Mesocricetus auratus Atp6v1d (V-type proton ATPase subunit D)

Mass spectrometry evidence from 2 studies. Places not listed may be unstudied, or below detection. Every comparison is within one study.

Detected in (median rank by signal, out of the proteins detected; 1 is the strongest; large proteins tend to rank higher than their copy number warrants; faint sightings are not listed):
* inferior colliculus	rank 370 of 5000 (1 study)
* BHK-21 cells	rank 1200 of 7000 (1 study)

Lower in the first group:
* hamster BHK-21 fibroblast cells | 4 °C cold exposure vs 37 °C | 1.4-fold (n=4)